__unknown protein__ (CHLRE_15g634600v5) in Chlamydomonas reinhardtii

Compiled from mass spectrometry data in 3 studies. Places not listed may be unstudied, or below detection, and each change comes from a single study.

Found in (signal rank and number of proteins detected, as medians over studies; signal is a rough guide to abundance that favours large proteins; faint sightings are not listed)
cultured cells | rank 5000 of 9200 (2 studies, 4300 to 5700)

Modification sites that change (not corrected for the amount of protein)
S10 phosphorylation (CHLRE_15g634600v5): Chlamydomonas reinhardtii cells; PetD ΔN vs wild type: 4.6× lower (n=4)
S2642 phosphorylation (CHLRE_15g634600v5): Chlamydomonas reinhardtii cells; PetD ΔN vs wild type: 2.8× lower (n=4)
S449 phosphorylation (CHLRE_15g634600v5): Chlamydomonas reinhardtii cells; PetD ΔN vs wild type: 2.2× lower (n=4)